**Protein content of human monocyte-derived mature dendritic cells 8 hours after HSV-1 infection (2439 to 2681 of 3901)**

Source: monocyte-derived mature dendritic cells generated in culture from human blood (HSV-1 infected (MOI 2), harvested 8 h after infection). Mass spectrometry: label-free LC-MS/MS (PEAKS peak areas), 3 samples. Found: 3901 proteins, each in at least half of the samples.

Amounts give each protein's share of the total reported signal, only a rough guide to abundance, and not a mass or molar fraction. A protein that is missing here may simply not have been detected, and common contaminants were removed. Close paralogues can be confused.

symbol,description,matched_species,abundance (ppm),seen_in
RIC8A,Chaperone Ric-8A,Homo sapiens,26,3/3
SMU1,WD40 repeat-containing protein SMU1,Homo sapiens,26,3/3
TBL1XR1,F-box-like/WD repeat-containing protein TBL1XR1,Homo sapiens,26,3/3
NCOA3,Nuclear receptor coactivator 3,Homo sapiens,26,3/3
USP14,Ubiquitin carboxyl-terminal hydrolase 14,Homo sapiens,26,3/3
KXD1,KxDL motif-containing protein 1,Homo sapiens,26,3/3
PWP1,Periodic tryptophan protein 1 homolog,Homo sapiens,26,3/3
GALNS,N-acetylgalactosamine-6-sulfatase,Homo sapiens,26,3/3
UL7,Cytoplasmic envelopment protein 1,Human herpesvirus 1,26,3/3
USP4,Ubiquitin carboxyl-terminal hydrolase 4,Homo sapiens,26,3/3
CDK5,Cyclin-dependent kinase 5,Homo sapiens,26,3/3
GLUL,Glutamine synthetase,Homo sapiens,26,3/3
GBF1,Golgi-specific brefeldin A-resistance guanine nucleotide exchange factor 1,Homo sapiens,26,3/3
ETFDH,"Electron transfer flavoprotein-ubiquinone oxidoreductase, mitochondrial",Homo sapiens,26,3/3
PNKD,Probable thioesterase PNKD,Homo sapiens,26,3/3
HEXA,Beta-hexosaminidase,Homo sapiens,26,3/3
USP24,Ubiquitin carboxyl-terminal hydrolase 24,Homo sapiens,26,3/3
MAPK8,Mitogen-activated protein kinase 8,Homo sapiens,26,2/3
DCPS,m7GpppX diphosphatase,Homo sapiens,26,3/3
VPS51,Vacuolar protein sorting-associated protein 51 homolog,Homo sapiens,26,3/3
DENND10,DENN domain-containing protein 10,Homo sapiens,26,3/3
COMMD10,COMM domain-containing protein 10,Homo sapiens,26,3/3
APOBEC3C,DNA dC->dU-editing enzyme APOBEC-3C,Homo sapiens,26,3/3
LRRK1,Leucine-rich repeat serine/threonine-protein kinase 1,Homo sapiens,26,3/3
ACTG1,"Actin, cytoplasmic 2",Homo sapiens,26,3/3
MRPL48,Large ribosomal subunit protein mL48,Homo sapiens,26,3/3
INPPL1,"Phosphatidylinositol 3,4,5-trisphosphate 5-phosphatase 2",Homo sapiens,26,3/3
RIPK3,Receptor-interacting serine/threonine-protein kinase 3,Homo sapiens,26,3/3
TJP2,Tight junction protein 2,Homo sapiens,25,3/3
ATP11C,Phospholipid-transporting ATPase IG,Homo sapiens,25,3/3
PTPRA,Receptor-type tyrosine-protein phosphatase alpha,Homo sapiens,25,3/3
GLG1,Golgi apparatus protein 1,Homo sapiens,25,3/3
SERPINH1,Serpin H1,Homo sapiens,25,3/3
IRF3,Interferon regulatory factor 3,Homo sapiens,25,3/3
PLRG1,Pleiotropic regulator 1,Homo sapiens,25,3/3
H2AC21,Histone H2A type 2-B,Homo sapiens,25,3/3
PAK1,Serine/threonine-protein kinase PAK 1,Homo sapiens,25,3/3
TST,Thiosulfate sulfurtransferase,Homo sapiens,25,3/3
CDC42BPB,Serine/threonine-protein kinase MRCK beta,Homo sapiens,25,3/3
PRPF4,U4/U6 small nuclear ribonucleoprotein Prp4,Homo sapiens,25,3/3
SART1,U4/U6.U5 tri-snRNP-associated protein 1,Homo sapiens,25,3/3
RETSAT,"All-trans-retinol 13,14-reductase",Homo sapiens,25,3/3
LANCL2,LanC-like protein 2,Homo sapiens,25,3/3
POLR2B,DNA-directed RNA polymerase subunit beta,Homo sapiens,25,3/3
HSBP1,Heat shock factor-binding protein 1,Homo sapiens,25,3/3
UQCC2,Ubiquinol-cytochrome c reductase complex assembly factor 2,Homo sapiens,25,3/3
RHOT1,Mitochondrial Rho GTPase,Homo sapiens,25,3/3
SUMO1,Small ubiquitin-related modifier 1,Homo sapiens,25,3/3
CHERP,Calcium homeostasis endoplasmic reticulum protein,Homo sapiens,25,3/3
UNC93B1,Protein unc-93 homolog B1,Homo sapiens,25,3/3
FAM91A1,Protein FAM91A1,Homo sapiens,25,3/3
QNG1,Queuosine 5'-phosphate N-glycosylase/hydrolase,Homo sapiens,25,3/3
EMC4,ER membrane protein complex subunit 4,Homo sapiens,25,3/3
PDK3,"[Pyruvate dehydrogenase (acetyl-transferring)] kinase isozyme 3, mitochondrial",Homo sapiens,25,2/3
TBK1,Serine/threonine-protein kinase TBK1,Homo sapiens,25,3/3
RAPH1,Ras-associated and pleckstrin homology domains-containing protein 1,Homo sapiens,25,3/3
ITPR2,"Inositol 1,4,5-trisphosphate-gated calcium channel ITPR2",Homo sapiens,25,2/3
FHOD1,FH1/FH2 domain-containing protein 1,Homo sapiens,25,3/3
DNAJC2,DnaJ homolog subfamily C member 2,Homo sapiens,25,3/3
MAP2K2,Dual specificity mitogen-activated protein kinase kinase 2,Homo sapiens,25,3/3
RHOT2,Mitochondrial Rho GTPase 2,Homo sapiens,25,3/3
FTH1,Ferritin heavy chain,Homo sapiens,25,3/3
XXYLT1,Xyloside xylosyltransferase 1,Homo sapiens,25,3/3
COQ5,"2-methoxy-6-polyprenyl-1,4-benzoquinol methylase, mitochondrial",Homo sapiens,25,3/3
PIK3C3,Phosphatidylinositol 3-kinase,Homo sapiens,25,3/3
TACC1,Transforming acidic coiled-coil-containing protein 1,Homo sapiens,25,3/3
CTNND1,Catenin delta-1,Homo sapiens,25,3/3
WDR5,WD repeat-containing protein 5,Homo sapiens,25,3/3
ITGAL,Integrin alpha-L,Homo sapiens,25,3/3
NUP54,Nucleoporin p54,Homo sapiens,25,3/3
SMARCD1,SWI/SNF-related matrix-associated actin-dependent regulator of chromatin subfamily D member 1,Homo sapiens,25,3/3
NAPG,Gamma-soluble NSF attachment protein,Homo sapiens,25,3/3
PPP1CC,Serine/threonine-protein phosphatase,Homo sapiens,25,3/3
EPS15L1,Epidermal growth factor receptor substrate 15-like 1,Homo sapiens,25,3/3
TRMT112,Multifunctional methyltransferase subunit TRM112-like protein,Homo sapiens,24,3/3
UEVLD,Ubiquitin-conjugating enzyme E2 variant 3,Homo sapiens,24,3/3
S100A13,Protein S100-A13,Homo sapiens,24,3/3
RAD21,Double-strand-break repair protein rad21 homolog,Homo sapiens,24,3/3
GLB1,Beta-galactosidase,Homo sapiens,24,3/3
EMC8,ER membrane protein complex subunit 8,Homo sapiens,24,3/3
GOLPH3,Golgi phosphoprotein 3,Homo sapiens,24,3/3
NOP58,Nucleolar protein 58,Homo sapiens,24,3/3
APAF1,Apoptotic protease-activating factor 1,Homo sapiens,24,3/3
HYCC1,Hyccin,Homo sapiens,24,2/3
WDR6,tRNA (34-2'-O)-methyltransferase regulator WDR6,Homo sapiens,24,3/3
GFUS,GDP-L-fucose synthase,Homo sapiens,24,3/3
TRAPPC8,Trafficking protein particle complex subunit 8,Homo sapiens,24,3/3
HSPA2,Heat shock-related 70 kDa protein 2,Homo sapiens,24,3/3
COMMD4,COMM domain-containing protein 4,Homo sapiens,24,2/3
ARPC1A,Actin-related protein 2/3 complex subunit 1A,Homo sapiens,24,3/3
LPGAT1,Acyl-CoA:lysophosphatidylglycerol acyltransferase 1,Homo sapiens,24,3/3
EXOC1,Exocyst complex component 1,Homo sapiens,24,3/3
DIS3,Exosome complex exonuclease RRP44,Homo sapiens,24,3/3
LRRFIP2,Leucine-rich repeat flightless-interacting protein 2,Homo sapiens,24,3/3
BAIAP2,BAR/IMD domain-containing adapter protein 2,Homo sapiens,24,3/3
RIT1,GTP-binding protein Rit1,Homo sapiens,24,3/3
GCDH,"Glutaryl-CoA dehydrogenase, mitochondrial",Homo sapiens,24,3/3
ROCK1,Rho-associated protein kinase 1,Homo sapiens,24,3/3
STK38,Serine/threonine-protein kinase 38,Homo sapiens,24,3/3
MAIP1,"m-AAA protease-interacting protein 1, mitochondrial",Homo sapiens,24,3/3
MT-ND5,NADH-ubiquinone oxidoreductase chain 5,Homo sapiens,24,3/3
OXSM,"3-oxoacyl-[acyl-carrier-protein] synthase, mitochondrial",Homo sapiens,24,2/3
VPS45,Vacuolar protein sorting-associated protein 45,Homo sapiens,24,3/3
PALM2AKAP2,PALM2-AKAP2 fusion protein,Homo sapiens,24,3/3
CCDC43,Coiled-coil domain-containing protein 43,Homo sapiens,24,3/3
VTI1A,Vesicle transport through interaction with t-SNAREs homolog 1A,Homo sapiens,24,3/3
FOXO1,Forkhead box protein O1,Homo sapiens,23,3/3
TMEM222,Transmembrane protein 222,Homo sapiens,23,3/3
AKAP8,A-kinase anchor protein 8,Homo sapiens,23,3/3
FXR2,RNA-binding protein FXR2,Homo sapiens,23,3/3
MAP3K20,Mitogen-activated protein kinase kinase kinase 20,Homo sapiens,23,3/3
MROH1,Maestro heat-like repeat-containing protein family member 1,Homo sapiens,23,3/3
RHOB,Rho-related GTP-binding protein RhoB,Homo sapiens,23,3/3
SLAMF7,SLAM family member 7,Homo sapiens,23,3/3
FAM114A2,Protein FAM114A2,Homo sapiens,23,3/3
TMPIT,Transmembrane protein 120A,Homo sapiens,23,3/3
STMN1,Stathmin,Homo sapiens,23,3/3
HARS2,"Histidine--tRNA ligase, mitochondrial",Homo sapiens,23,3/3
POLG,DNA polymerase subunit gamma-1,Homo sapiens,23,3/3
RPIA,Ribose-5-phosphate isomerase,Homo sapiens,23,3/3
PPP3CA,Protein phosphatase 3 catalytic subunit alpha,Homo sapiens,23,3/3
DBT,"Lipoamide acyltransferase component of branched-chain alpha-keto acid dehydrogenase complex, mitochondrial",Homo sapiens,23,3/3
COPS7B,COP9 signalosome complex subunit 7b,Homo sapiens,23,3/3
ATP6V0A1,V-type proton ATPase 116 kDa subunit a 1,Homo sapiens,23,3/3
C8orf82,UPF0598 protein C8orf82,Homo sapiens,23,3/3
MTMR14,"Phosphatidylinositol-3,5-bisphosphate 3-phosphatase MTMR14",Homo sapiens,23,3/3
MPST,3-mercaptopyruvate sulfurtransferase,Homo sapiens,23,3/3
TRABD,TraB domain-containing protein,Homo sapiens,23,3/3
ADI1,Acireductone dioxygenase,Homo sapiens,23,3/3
MAN2C1,Alpha-mannosidase 2C1,Homo sapiens,23,3/3
GOLGA2,Golgin subfamily A member 2,Homo sapiens,23,3/3
CHUK,Inhibitor of nuclear factor kappa-B kinase subunit alpha,Homo sapiens,23,3/3
BCL2L11,Bcl-2-like protein 11,Homo sapiens,23,2/3
ABCD1,ATP-binding cassette sub-family D member 1,Homo sapiens,23,3/3
RAB3GAP1,Rab3 GTPase-activating protein catalytic subunit,Homo sapiens,23,3/3
NDUFA12,NADH dehydrogenase [ubiquinone] 1 alpha subcomplex subunit 12,Homo sapiens,23,3/3
ZFPL1,Zinc finger protein-like 1,Homo sapiens,23,3/3
ARFIP1,Arfaptin-1,Homo sapiens,23,3/3
RPRD1B,Regulation of nuclear pre-mRNA domain-containing protein 1B,Homo sapiens,23,3/3
TUBB2B,Tubulin beta-2B chain,Homo sapiens,23,3/3
NUP188,Nucleoporin NUP188,Homo sapiens,23,3/3
RABGEF1,Rab5 GDP/GTP exchange factor,Homo sapiens,23,3/3
POGLUT1,Protein O-glucosyltransferase 1,Homo sapiens,23,3/3
NUP85,Nuclear pore complex protein Nup85,Homo sapiens,23,3/3
DOCK5,Dedicator of cytokinesis protein 5,Homo sapiens,22,3/3
YTHDF3,YTH domain family member 3 isoform CRA_a,Homo sapiens,22,3/3
COQ9,"Ubiquinone biosynthesis protein COQ9, mitochondrial",Homo sapiens,22,3/3
GOLT1B,Vesicle transport protein GOT1B,Homo sapiens,22,3/3
VDAC3,Non-selective voltage-gated ion channel VDAC3,Homo sapiens,22,3/3
ANKRD13A,Ankyrin repeat domain-containing protein 13A,Homo sapiens,22,3/3
CD1C,T-cell surface glycoprotein CD1c,Homo sapiens,22,3/3
FBXO30,F-box only protein 30,Homo sapiens,22,3/3
SPTLC1,Serine palmitoyltransferase 1,Homo sapiens,22,3/3
TM6SF1,Transmembrane 6 superfamily member 1,Homo sapiens,22,3/3
MTX1,Metaxin-1,Homo sapiens,22,3/3
FAM50A,Protein FAM50A,Homo sapiens,22,3/3
OXCT1,"Succinyl-CoA:3-ketoacid coenzyme A transferase 1, mitochondrial",Homo sapiens,22,2/3
ENDOG,"Endonuclease G, mitochondrial",Homo sapiens,22,3/3
MTHFS,5-formyltetrahydrofolate cyclo-ligase,Homo sapiens,22,3/3
MIA3,Transport and Golgi organization protein 1 homolog,Homo sapiens,22,2/3
PIK3CG,"Phosphatidylinositol 4,5-bisphosphate 3-kinase catalytic subunit gamma isoform",Homo sapiens,22,3/3
ZNF207,BUB3-interacting and GLEBS motif-containing protein ZNF207,Homo sapiens,22,3/3
CNOT9,CCR4-NOT transcription complex subunit 9,Homo sapiens,22,3/3
GDE1,Glycerophosphodiester phosphodiesterase 1,Homo sapiens,22,3/3
DCP1A,mRNA-decapping enzyme 1A,Homo sapiens,22,3/3
PRPSAP1,Phosphoribosyl pyrophosphate synthase-associated protein 1,Homo sapiens,22,3/3
CDK11A,Cyclin-dependent kinase 11A,Homo sapiens,22,3/3
MAN2B2,Alpha-mannosidase,Homo sapiens,22,3/3
CRELD2,Protein disulfide isomerase CRELD2,Homo sapiens,22,2/3
SARS2,Serine--tRNA ligase mitochondrial,Homo sapiens,22,3/3
TBC1D10B,TBC1 domain family member 10B,Homo sapiens,22,3/3
BIRC6,Dual E2 ubiquitin-conjugating enzyme/E3 ubiquitin-protein ligase BIRC6,Homo sapiens,22,3/3
CLPTM1,Putative lipid scramblase CLPTM1,Homo sapiens,22,3/3
MRPL23,Large ribosomal subunit protein uL23m,Homo sapiens,22,2/3
CARD9,Caspase recruitment domain-containing protein 9,Homo sapiens,22,3/3
GRK3,G protein-coupled receptor kinase 3,Homo sapiens,22,3/3
ATP2B4,Plasma membrane calcium-transporting ATPase 4,Homo sapiens,22,3/3
GON7,EKC/KEOPS complex subunit GON7,Homo sapiens,22,3/3
PLA2G4A,Cytosolic phospholipase A2,Homo sapiens,22,3/3
TFCP2,Alpha-globin transcription factor CP2,Homo sapiens,22,3/3
ZNFX1,NFX1-type zinc finger-containing protein 1,Homo sapiens,22,3/3
VPS39,Vam6/Vps39-like protein,Homo sapiens,22,3/3
CLCC1,Chloride channel CLIC-like protein 1,Homo sapiens,22,3/3
OTULIN,Ubiquitin thioesterase otulin,Homo sapiens,22,3/3
TRAPPC4,Trafficking protein particle complex subunit 4,Homo sapiens,22,3/3
PARP12,Protein mono-ADP-ribosyltransferase PARP12,Homo sapiens,22,3/3
SMNDC1,Survival of motor neuron-related-splicing factor 30,Homo sapiens,22,3/3
AIF1,Allograft inflammatory factor 1,Homo sapiens,22,2/3
PPIP5K2,Inositol hexakisphosphate and diphosphoinositol-pentakisphosphate kinase 2,Homo sapiens,22,3/3
MT-ND1,NADH-ubiquinone oxidoreductase chain 1,Homo sapiens,22,3/3
TBC1D23,TBC1 domain family member 23,Homo sapiens,22,3/3
NUP153,Nuclear pore complex protein Nup153,Homo sapiens,22,3/3
SEPT10,Septin-10,Homo sapiens,22,3/3
OSTM1,Osteopetrosis-associated transmembrane protein 1,Homo sapiens,21,3/3
ZFYVE26,Zinc finger FYVE domain-containing protein 26,Homo sapiens,21,3/3
CIAO2A,Cytosolic iron-sulfur assembly component 2A,Homo sapiens,21,3/3
PLXND1,Plexin-D1,Homo sapiens,21,3/3
DICER1,Endoribonuclease Dicer,Homo sapiens,21,3/3
CYFIP2,Cytoplasmic FMR1-interacting protein 2,Homo sapiens,21,2/3
MRPL50,Large ribosomal subunit protein mL50,Homo sapiens,21,3/3
GALNT7,N-acetylgalactosaminyltransferase 7,Homo sapiens,21,3/3
CPSF3,Cleavage and polyadenylation specificity factor subunit 3,Homo sapiens,21,3/3
TAOK1,Serine/threonine-protein kinase TAO1,Homo sapiens,21,3/3
MMAB,Cob(I)yrinic acid a c-diamide adenosyltransferase mitochondrial,Homo sapiens,21,3/3
LIMD1,LIM domain-containing protein 1,Homo sapiens,21,3/3
HINT3,Adenosine 5'-monophosphoramidase HINT3,Homo sapiens,21,3/3
NASP,Nuclear autoantigenic sperm protein,Homo sapiens,21,3/3
PLEKHF2,Pleckstrin homology domain-containing family F member 2,Homo sapiens,21,3/3
GYS1,"Glycogen [starch] synthase, muscle",Homo sapiens,21,3/3
FES,Tyrosine-protein kinase Fes/Fps,Homo sapiens,21,3/3
EIF2B3,Translation initiation factor eIF2B subunit gamma,Homo sapiens,21,3/3
RTN2,Reticulon-2,Homo sapiens,21,2/3
RBPJ,Recombining binding protein suppressor of hairless,Homo sapiens,21,3/3
NUDT3,Diphosphoinositol polyphosphate phosphohydrolase 1,Homo sapiens,21,3/3
SON,Protein SON,Homo sapiens,21,3/3
BATF3,Basic leucine zipper transcriptional factor ATF-like 3,Homo sapiens,21,3/3
SAP30BP,SAP30-binding protein,Homo sapiens,21,3/3
MAP3K7,Mitogen-activated protein kinase kinase kinase 7,Homo sapiens,21,3/3
CCAR1,Cell division cycle and apoptosis regulator protein 1,Homo sapiens,21,3/3
STOM,Stomatin,Homo sapiens,21,3/3
MRPL45,39S ribosomal protein L45 mitochondrial,Homo sapiens,21,3/3
HTATSF1,17S U2 SnRNP complex component HTATSF1,Homo sapiens,21,3/3
DDX3Y,ATP-dependent RNA helicase DDX3Y,Homo sapiens,21,2/3
SPRYD4,SPRY domain-containing protein 4,Homo sapiens,21,3/3
DHRS7B,Dehydrogenase/reductase SDR family member 7B,Homo sapiens,21,3/3
PIK3CD,Phosphatidylinositol 4 5-bisphosphate 3-kinase catalytic subunit delta isoform,Homo sapiens,21,3/3
SERINC1,Serine incorporator 1,Homo sapiens,20,3/3
GPAT3,Glycerol-3-phosphate acyltransferase 3,Homo sapiens,20,3/3
NFKBIB,NF-kappa-B inhibitor beta,Homo sapiens,20,3/3
BLOC1S2,Biogenesis of lysosome-related organelles complex 1 subunit 2,Homo sapiens,20,3/3
PIN4,Peptidyl-prolyl cis-trans isomerase NIMA-interacting 4,Homo sapiens,20,3/3
CSTF3,Cleavage stimulation factor subunit 3,Homo sapiens,20,3/3
CERT1,Ceramide transfer protein,Homo sapiens,20,3/3
CIAO2B,Cytosolic iron-sulfur assembly component 2B,Homo sapiens,20,3/3
MADD,MAP kinase-activating death domain protein,Homo sapiens,20,3/3
FLOT2,Flotillin-2,Homo sapiens,20,3/3
HEXIM1,Protein HEXIM1,Homo sapiens,20,3/3
NAA25,"N-alpha-acetyltransferase 25, NatB auxiliary subunit",Homo sapiens,20,3/3
MAN1A1,"Mannosyl-oligosaccharide 1,2-alpha-mannosidase IA",Homo sapiens,20,3/3
MRPL37,Large ribosomal subunit protein mL37,Homo sapiens,20,3/3
NUDCD2,NudC domain-containing protein 2,Homo sapiens,20,3/3
THUMPD1,THUMP domain-containing protein 1,Homo sapiens,20,3/3
WBP11,WW domain-binding protein 11,Homo sapiens,20,3/3